Prostaglandin A2

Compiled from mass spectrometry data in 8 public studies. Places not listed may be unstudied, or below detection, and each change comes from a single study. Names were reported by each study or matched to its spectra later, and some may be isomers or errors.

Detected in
  liver (Homo sapiens): 1 study
  blood plasma (Homo sapiens): 1 study
  colon mucosa (Homo sapiens): 1 study
  lung (Mus musculus): 1 study
  kidney (Mus musculus): 1 study
  bone marrow-derived macrophages (Mus musculus): 1 study
  blood plasma (Mus musculus): 1 study
  colon (Rattus norvegicus): 1 study
  blood plasma (Rattus norvegicus): 1 study

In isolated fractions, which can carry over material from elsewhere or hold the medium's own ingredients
  dermal fibroblasts, culture medium (Mus musculus): 1 study

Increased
  blood plasma of male F344 Pirc rats; EPA-FFA vs control diet: 2-fold (n=7)
  blood plasma of male F344 Pirc rats; low-dose TP-252 vs control diet: 2.6-fold (n=7)
  blood plasma of male F344 Pirc rats; high-dose TP-252 vs control diet: 3.8-fold (n=7)
  blood plasma of male F344 Pirc rats; high-dose TP-252 plus naproxen vs control diet: 3.1-fold (n=7)
  culture medium of primary dermal fibroblasts from mice; wild-type cPLA2α virus vs CMV control virus, in cPLA2α knockout: 2-fold (n=3)
  kidney of adult male C57BL/6 mice 21 days after unilateral renal surgery; ischemia-reperfusion injury vs sham: 3.3-fold (n=4)

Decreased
  tumor-adjacent normal colon of male F344 Pirc rats; naproxen vs control diet: 5.9-fold (n=6)
  tumor-adjacent normal colon of male F344 Pirc rats; EPA-FFA vs control diet: 6-fold (n=7)
  tumor-adjacent normal colon of male F344 Pirc rats; high-dose TP-252 vs control diet: 3.7-fold (n=7)
  tumor-adjacent normal colon of male F344 Pirc rats; high-dose TP-252 plus naproxen vs high-dose TP-252 alone: 5.7-fold (n=7)
  tumor-adjacent normal colon of male F344 Pirc rats; high-dose TP-252 plus naproxen vs control diet: 21-fold (n=7)
  culture medium of primary dermal fibroblasts from mice; 50 nM pyrrophenone vs untreated, wild type: 1.7-fold (n=3)
  lungs of 10-week-old female db/db mice vs lungs of 10-week-old female WT C57BL/6J mice; db/db vs WT, both exposed to room air: 1.6-fold (n=8)